**Sus scrofa ZNFX1 (Uncharacterized protein)**

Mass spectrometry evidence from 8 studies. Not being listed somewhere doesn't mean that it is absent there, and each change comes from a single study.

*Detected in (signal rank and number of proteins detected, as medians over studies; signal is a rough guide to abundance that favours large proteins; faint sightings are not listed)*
left ventricle [#1900 of 5000 (1 study)]
right atrium [#2100 of 5200 (1 study)]
left atrium [#2200 of 5200 (1 study)]
heart left ventricle [#1800 of 3500 (1 study)]
right ventricle [#2300 of 5000 (1 study)]
endometrium [#2500 of 5100 (1 study)]
anterior pituitary cells [#2900 of 6400 (1 study)]
pancreatic ductal organoids [#4000 of 8300 (1 study)]
lung [#3400 of 6100 (1 study)]
caudate nucleus [#3200 of 5100 (1 study)]

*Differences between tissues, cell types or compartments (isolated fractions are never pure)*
gastrointestinal mucus of adult pig; jejunum vs proximal colon: 1.4-fold higher (n=3)